**PBB2 – Proteasome subunit beta type-7-B, Arabidopsis thaliana [Q7DLS1]**

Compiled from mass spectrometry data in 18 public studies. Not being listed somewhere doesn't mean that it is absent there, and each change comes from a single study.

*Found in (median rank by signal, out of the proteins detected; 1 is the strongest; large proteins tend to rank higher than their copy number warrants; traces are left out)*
root — rank 1000 of 7100 (4 studies, 260 to 2200)
seed — rank 1600 of 7800 (1 study)
seedling (Arabidopsis thaliana with Actinacidiphila bryophytorum) — rank 960 of 2400 (1 study)
seedling (Arabidopsis thaliana with Actinacidiphila cocklensis) — rank 960 of 2400 (1 study)
shoot — rank 1900 of 6100 (2 studies, 1300 to 2500)
seedling — rank 1800 of 5000 (9 studies, middle half 1100 to 2200)
mature pollen — rank 1700 of 3700 (1 study)
whole plant — rank 2900 of 7700 (2 studies, 630 to 5100)

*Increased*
seeds of Arabidopsis thaliana accession Cvi-0 vs seeds of Arabidopsis thaliana accession Col-0 | Cvi-0 vs Col-0, imbibed seeds, polysomal fraction | 4.9× (n=3)

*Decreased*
rosettes of Arabidopsis thaliana plants | rve4/6/8 mutant vs wild type, both at ZT0 | 2.4× (n=3)
rosettes of Arabidopsis thaliana plants | rve4/6/8 mutant vs wild type, both at ZT12 | 2.8× (n=4)